# Sars1, Serine--tRNA ligase, cytoplasmic in Mus musculus [P26638] (entries 1 to 241 of 482)

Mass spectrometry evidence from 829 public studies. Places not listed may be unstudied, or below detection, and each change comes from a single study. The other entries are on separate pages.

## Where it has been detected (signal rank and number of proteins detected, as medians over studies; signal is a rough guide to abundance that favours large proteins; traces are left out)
- NSC-34 cells — rank 43 of 6300 (1 study)
- E0771 cells — rank 100 of 6000 (1 study)
- lung fibroblasts — rank 170 of 7100 (1 study)
- cancer-associated fibroblasts — rank 190 of 5500 (1 study)
- LM3 cells — rank 200 of 5800 (1 study)
- peripheral nerve — rank 150 of 2900 (1 study)
- cortical neurons (Mus musculus with West Nile virus) — rank 190 of 4800 (1 study)
- B16 cells — rank 210 of 5600 (1 study)
- activated splenocytes — rank 210 of 5000 (1 study)
- reprogrammed hepatocytes — rank 210 of 3800 (1 study)
- midbrain — rank 250 of 5100 (1 study)
- pancreas — rank 220 of 4000 (4 studies, 120 to 280)
- CT26 cells — rank 160 of 2100 (1 study)
- lacrimal gland — rank 130 of 1500 (1 study)
- neuroblastoma tumor — rank 330 of 8200 (2 studies, 300 to 370)
- lymph node T cells — rank 310 of 7000 (1 study)
- pancreatic islets — rank 280 of 5700 (6 studies, 51 to 400)
- iKras PDAC cells — rank 270 of 5100 (1 study)
- lung tumor — rank 270 of 5000 (2 studies, 230 to 320)
- Neuro-2a cells — rank 280 of 5200 (4 studies, 260 to 460)
- B16-F10 cells — rank 340 of 7400 (1 study)
- mIMCD-3 cells — rank 280 of 5100 (2 studies, 260 to 300)
- pluripotent stem cells — rank 340 of 7000 (1 study)
- liver sinusoidal endothelial cells — rank 330 of 6500 (1 study)
- C2C12 cells — rank 320 of 6100 (2 studies, 300 to 330)
- RAW264.7 cells — rank 260 of 3800 (6 studies, 160 to 960)
- Ba/F3 cells — rank 300 of 4900 (3 studies, 220 to 370)
- MIN6 cells — rank 330 of 5600 (2 studies, 120 to 540)
- small cell lung cancer cells — rank 340 of 5700 (1 study)
- NCU10K cells — rank 270 of 3600 (1 study)
- Hepa 1-6 cells — rank 400 of 7800 (1 study)
- retinal progenitor cells — rank 320 of 4700 (1 study)
- BMA3.1A7 cells — rank 340 of 5500 (1 study)
- gastruloids — rank 330 of 5000 (1 study)
- activated B cells — rank 410 of 7800 (2 studies, 290 to 530)
- spinal cord stem cell cultures — rank 330 of 4900 (1 study)
- spleen T cells — rank 270 of 3300 (1 study)
- IMG microglial cells — rank 420 of 7700 (2 studies, 370 to 470)
- Th2 cells — rank 410 of 7200 (2 studies, 400 to 420)
- tenocytes — rank 390 of 6200 (1 study)
- lens — rank 280 of 3100 (2 studies, 200 to 360)
- paw skin — rank 420 of 6900 (2 studies, 410 to 440)
- neocortex — rank 360 of 5100 (1 study)
- RAW264.7 cells (Mus musculus with Streptococcus suis) — rank 270 of 2800 (1 study)
- BV-2 cells — rank 400 of 6000 (5 studies, 140 to 680)
- cytotoxic T cells — rank 420 of 6600 (5 studies, 300 to 640)
- GT1-7 cells — rank 320 of 3700 (1 study)
- large intestine — rank 450 of 7300 (1 study)
- Paneth cells (Mus musculus with Salmonella enterica) — rank 370 of 4600 (1 study)
- submandibular gland — rank 340 of 3900 (1 study)
- MPC3 cells — rank 280 of 2500 (1 study)
- inhibitory forebrain neurons — rank 350 of 3800 (1 study)
- AML12 cells — rank 440 of 5600 (2 studies, 430 to 450)
- pancreatic epithelial cells — rank 430 of 5400 (1 study)
- fibroblasts — rank 470 of 6400 (2 studies, 400 to 550)
- sublingual gland — rank 370 of 3900 (1 study)
- Paneth cells — rank 400 of 4600 (1 study)
- prefrontal cortex — rank 420 of 5100 (3 studies, 360 to 1000)
- pericytes — rank 430 of 5000 (1 study)
- T-cell blasts — rank 400 of 4100 (1 study)
- gonadal adipose tissue — rank 500 of 6400 (1 study)
- immortalized macrophages — rank 370 of 3400 (2 studies, 210 to 530)
- CD4+ T cells — rank 480 of 5900 (8 studies, middle half 460 to 590)
- muscle satellite cells — rank 330 of 2700 (1 study)
- spermatogonia — rank 490 of 5900 (2 studies, 380 to 600)
- N9 microglia — rank 510 of 6300 (1 study)
- thymus — rank 560 of 7800 (3 studies, 450 to 1300)
- olfactory bulb — rank 460 of 5200 (2 studies, 210 to 710)
- spinal cord neural stem cells — rank 470 of 5400 (1 study)
- mini-oocytes — rank 500 of 6000 (1 study)
- T cells — rank 460 of 5100 (4 studies, 360 to 710)
- embryonic fibroblasts — rank 450 of 4800 (26 studies, middle half 290 to 680)
- dorsal root ganglion — rank 580 of 7900 (3 studies, 410 to 820)
- 3T3-L1 adipocytes — rank 360 of 3000 (1 study)
- neural retina — rank 520 of 6200 (2 studies, 400 to 640)
- natural killer cells — rank 450 of 4600 (1 study)
- spinal cord macrophages — rank 610 of 8400 (1 study)
- LLC cells — rank 500 of 5500 (1 study)
- head — rank 510 of 5800 (1 study)
- mixed forebrain culture — rank 400 of 3300 (1 study)
- spermatocytes — rank 580 of 7000 (1 study)
- spleen — rank 560 of 6600 (11 studies, middle half 370 to 810)
- CLU177 cells — rank 450 of 4100 (1 study)
- naive CD8+ T cells — rank 490 of 4700 (2 studies, 310 to 660)
- embryo — rank 520 of 5400 (2 studies, 500 to 540)
- TtT/GF cells — rank 320 of 2000 (1 study)
- blood myeloid cells — rank 560 of 6000 (1 study)
- B cells — rank 500 of 4700 (2 studies, 390 to 610)
- CD8+ T cells — rank 570 of 6100 (14 studies, middle half 410 to 650)
- immortalized bone marrow-derived macrophages — rank 490 of 4400 (5 studies, 200 to 850)
- naive CD4+ T cells — rank 430 of 3500 (4 studies, 290 to 750)
- J774A.1 cells — rank 420 of 3200 (2 studies, 290 to 540)
- blood progenitor cells — rank 680 of 8300 (1 study)
- activated T cells — rank 360 of 2300 (1 study)
- cardiac endothelial cells — rank 350 of 2100 (1 study)
- cortical neurons — rank 530 of 4900 (9 studies, middle half 500 to 570)
- Hoxb8-derived macrophages — rank 500 of 4300 (1 study)
- MutuDC cells — rank 620 of 6400 (1 study)
- late 2-cell embryo — rank 560 of 5200 (2 studies, 510 to 600)
- alveolar macrophages — rank 490 of 4000 (1 study)
- C2C12 myoblasts — rank 320 of 1700 (1 study)
- embryonic cerebral cortex — rank 620 of 6200 (2 studies, 590 to 650)
- prostate — rank 440 of 3100 (2 studies, 370 to 500)
- subcutaneous adipose tissue — rank 620 of 6200 (2 studies, 540 to 700)
- bEnd.3 cells — rank 580 of 5300 (2 studies, 460 to 700)
- NIH-3T3 cells — rank 510 of 4100 (8 studies, middle half 380 to 590)
- hippocampal neurons — rank 680 of 7300 (2 studies, 540 to 830)
- MII oocytes — rank 580 of 5200 (3 studies, 500 to 700)
- embryonic stem cells — rank 570 of 5000 (25 studies, middle half 440 to 670)
- proximal colon — rank 620 of 5900 (1 study)
- distal colon — rank 630 of 6000 (1 study)
- late 1-cell embryo — rank 590 of 5200 (2 studies, 550 to 630)
- lymph node fibroblastic reticular cells — rank 430 of 2800 (1 study)
- intestinal organoids — rank 560 of 4600 (3 studies, 540 to 790)
- brain — rank 550 of 4400 (43 studies, middle half 440 to 680)
- visceral adipose tissue — rank 650 of 6300 (2 studies, 590 to 720)
- corpus callosum — rank 590 of 5100 (2 studies, 540 to 630)
- bone marrow — rank 550 of 4400 (4 studies, 340 to 890)
- pancreatic cancer cells — rank 700 of 7100 (1 study)
- mammary tumor cells — rank 440 of 2800 (2 studies, 230 to 640)
- induced regulatory T cells — rank 520 of 3800 (1 study)
- diaphragm — rank 660 of 6100 (1 study)
- sciatic nerve — rank 620 of 5500 (6 studies, 160 to 820)
- spinal cord — rank 480 of 3300 (5 studies, 330 to 960)
- lung adenocarcinoma cells — rank 630 of 5500 (1 study)
- striatum — rank 580 of 4600 (10 studies, middle half 510 to 850)
- spleen B cells — rank 660 of 5900 (2 studies, 560 to 770)
- kidney glomerulus — rank 820 of 8800 (1 study)
- cortical cultures (Mus musculus with Human alphaherpesvirus 1) — rank 560 of 4100 (1 study)
- podocytes — rank 650 of 5500 (2 studies, 170 to 1100)
- liver endothelial cells — rank 570 of 4100 (1 study)
- calvarial osteoblasts — rank 620 of 4800 (1 study)
- medial prefrontal cortex — rank 440 of 2400 (1 study)
- subcutaneous white adipose tissue — rank 700 of 6100 (3 studies, 520 to 1200)
- J774A.1 cells (Mus musculus with Mycobacterium smegmatis) — rank 190 of 430 (1 study)
- cardiac outflow tract — rank 710 of 6200 (1 study)
- preCFU-E bone marrow progenitors — rank 600 of 4400 (1 study)
- cerebral cortex — rank 600 of 4300 (15 studies, middle half 460 to 750)
- jejunum — rank 750 of 6700 (2 studies, 610 to 890)
- germinal vesicle oocytes — rank 560 of 3800 (2 studies, 490 to 640)
- blastocyst — rank 590 of 4200 (5 studies, 230 to 810)
- lineage-negative bone marrow cells — rank 580 of 4000 (1 study)
- nucleus pulposus — rank 600 of 4300 (1 study)
- pancreatic cancer organoids — rank 660 of 5100 (1 study)
- astrocytes — rank 760 of 6800 (2 studies, 420 to 1100)
- cortical astrocytes — rank 580 of 3900 (2 studies, 510 to 650)
- cortico-hippocampal neurons — rank 570 of 3800 (1 study)
- embryo head — rank 810 of 7400 (1 study)
- glomeruli — rank 930 of 9700 (1 study)
- MC3T3 cells — rank 210 of 480 (1 study)
- bone marrow pro/pre-B cells — rank 620 of 4200 (1 study)
- C2C12 myotubes — rank 580 of 3700 (4 studies, 420 to 910)
- stomach — rank 840 of 7700 (3 studies, 480 to 870)
- oocytes and preimplantation embryos — rank 490 of 2600 (1 study)
- adipose tissue — rank 780 of 6500 (1 study)
- cultured microglia — rank 810 of 7000 (1 study)
- type II pneumocytes — rank 390 of 1600 (1 study)
- AML cells — rank 720 of 5600 (1 study)
- ovary — rank 810 of 6900 (2 studies, 710 to 900)
- femur — rank 790 of 6200 (1 study)
- CGR8 cells — rank 780 of 6000 (1 study)
- activated CD4+ T cells — rank 690 of 4600 (2 studies, 510 to 860)
- cortex — rank 580 of 3400 (4 studies, 570 to 650)
- cortical thymic epithelial cells — rank 550 of 2900 (1 study)
- fetal liver HSPCs — rank 620 of 3800 (1 study)
- gonadal white adipocytes — rank 890 of 7600 (1 study)
- mast cells — rank 830 of 6600 (1 study)
- lung tumor-derived cells — rank 430 of 1800 (1 study)
- Th17 cells — rank 690 of 4600 (2 studies, 220 to 1200)
- osteoclasts — rank 600 of 3400 (1 study)
- bone marrow neutrophils — rank 630 of 3700 (4 studies, 580 to 1300)
- forebrain — rank 700 of 4700 (2 studies, 590 to 810)
- skin fibroblasts — rank 760 of 5400 (1 study)
- ventral tegmental area — rank 590 of 3200 (1 study)
- γδT17 cells — rank 800 of 6100 (1 study)
- neural stem cells — rank 620 of 3600 (4 studies, 440 to 890)
- retina — rank 570 of 3100 (15 studies, middle half 500 to 740)
- muscle — rank 480 of 2200 (2 studies, 450 to 510)
- preosteoclasts — rank 770 of 5600 (1 study)
- hippocampal CA pyramidal cell layer — rank 640 of 3800 (1 study)
- forearm bone — rank 840 of 6400 (1 study)
- primary neurons — rank 740 of 5000 (2 studies, 550 to 930)
- renal proximal tubule cells — rank 480 of 2000 (1 study)
- pre-B cells — rank 580 of 3000 (2 studies, 410 to 750)
- leukemia stem cells — rank 830 of 6100 (2 studies, 530 to 1100)
- kidney — rank 760 of 5100 (25 studies, middle half 590 to 860)
- preMegE bone marrow progenitors — rank 690 of 4200 (1 study)
- bone marrow monocytes — rank 680 of 4100 (1 study)
- ventral mesencephalon — rank 410 of 1500 (1 study)
- hippocampus — rank 680 of 4100 (43 studies, middle half 530 to 780)
- cortical cultures — rank 550 of 2700 (2 studies, 500 to 610)
- pelvis — rank 840 of 6100 (1 study)
- rectus femoris muscle — rank 560 of 2700 (1 study)
- marginal zone B cells — rank 760 of 4900 (1 study)
- testis — rank 800 of 5500 (8 studies, middle half 690 to 850)
- saliva — rank 560 of 2700 (1 study)
- splenic marginal zone B cells — rank 760 of 4900 (1 study)
- forepaw — rank 650 of 3500 (1 study)
- kidney medullary cells — rank 710 of 4200 (1 study)
- primary myoblasts — rank 780 of 5000 (2 studies, 510 to 1100)
- brainstem — rank 640 of 3300 (1 study)
- frontal cortex — rank 720 of 4200 (3 studies, 230 to 940)
- peritoneal macrophages — rank 920 of 6800 (1 study)
- epididymal white adipose tissue — rank 760 of 4600 (4 studies, 690 to 1500)
- colon (Mus musculus with Citrobacter rodentium) — rank 770 of 4700 (1 study)
- peritoneal exudate cells — rank 770 of 4700 (1 study)
- ileum — rank 700 of 3800 (2 studies, 620 to 780)
- Pfa1 cells — rank 730 of 4100 (1 study)
- granulosa cells — rank 650 of 3200 (1 study)
- cecum — rank 750 of 4200 (1 study)
- cerebellum — rank 690 of 3600 (11 studies, middle half 600 to 880)
- colon — rank 660 of 3300 (12 studies, middle half 620 to 790)
- primary hepatocytes — rank 810 of 4900 (2 studies, 580 to 1000)
- microglia — rank 880 of 5600 (10 studies, middle half 650 to 1100)
- splenic CD4+ T cells — rank 490 of 1700 (1 study)
- thalamus — rank 470 of 1500 (1 study)
- small intestine — rank 940 of 6000 (2 studies, 260 to 1600)
- hypothalamus — rank 720 of 3600 (8 studies, middle half 590 to 770)
- blood basophils — rank 740 of 3700 (1 study)
- skin — rank 620 of 2600 (3 studies, 570 to 1000)
- MEF cells — rank 880 of 5100 (1 study)
- tear fluid — rank 440 of 1300 (2 studies, 230 to 660)
- kidney (Mus musculus with Mouse kidney parvovirus) — rank 560 of 2100 (1 study)
- lung neutrophils — rank 780 of 4000 (2 studies, 710 to 850)
- muscle-tendon junction — rank 720 of 3400 (1 study)
- bone marrow-derived macrophages (Mus musculus with Mycobacterium avium) — rank 570 of 2100 (1 study)
- full-grown oocytes — rank 700 of 3200 (2 studies, 580 to 810)
- oocytes — rank 660 of 2800 (6 studies, 270 to 910)
- cultured hippocampal neurons — rank 820 of 4400 (1 study)
- 8-cell embryo — rank 540 of 1900 (4 studies, 360 to 620)
- lung — rank 920 of 5400 (20 studies, middle half 580 to 1000)
- bone marrow inflammatory monocytes — rank 1000 of 6700 (1 study)
- medial forebrain bundle — rank 480 of 1500 (1 study)
- neural progenitor cells — rank 610 of 2400 (3 studies, 300 to 810)
- bone marrow-derived dendritic cells — rank 680 of 2900 (2 studies, 590 to 770)
- 2-cell embryo — rank 540 of 1800 (2 studies, 470 to 620)
- hematopoietic progenitor cells — rank 1000 of 6600 (1 study)
- Y1 cells — rank 750 of 3400 (1 study)
- heart left ventricle — rank 840 of 4200 (5 studies, 530 to 1500)
- 1-cell embryo — rank 580 of 2000 (2 studies, 520 to 640)
- morula — rank 640 of 2400 (4 studies, 450 to 970)